Sus scrofa THYN1 Thymocyte nuclear protein 1

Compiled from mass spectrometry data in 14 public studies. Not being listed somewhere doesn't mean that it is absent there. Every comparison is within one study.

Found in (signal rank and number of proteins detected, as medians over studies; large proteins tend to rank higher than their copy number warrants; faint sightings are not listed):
* peripheral blood mononuclear cells [#540 of 2800 (1 study)]
* longissimus dorsi muscle [#880 of 5100 (1 study)]
* pancreas [#1000 of 6500 (2 studies, 530 to 1500)]
* pancreatic ductal organoids [#1900 of 8300 (1 study)]
* lung [#1500 of 4600 (1 study)]
* ileum [#1300 of 3300 (1 study)]
* jejunum [#1400 of 3500 (1 study)]
* stomach pylorus [#1300 of 3000 (1 study)]
* lung [#1600 of 4200 (2 studies, 1300 to 2000)]
* endometrium [#1800 of 5100 (1 study)]
* cecum [#1700 of 3500 (1 study)]
* airway leukocytes [#1500 of 2400 (1 study)]
* proximal colon [#1900 of 3500 (1 study)]
* liver [#2500 of 5600 (1 study)]
* distal colon [#1900 of 3200 (1 study)]
* lung lower lobe [#1900 of 3200 (1 study)]
* anterior pituitary cells [#2800 of 6400 (1 study)]
* kidney [#2100 of 3300 (1 study)]
* duodenum [#2200 of 3500 (1 study)]
* lung upper lobe [#2000 of 2900 (1 study)]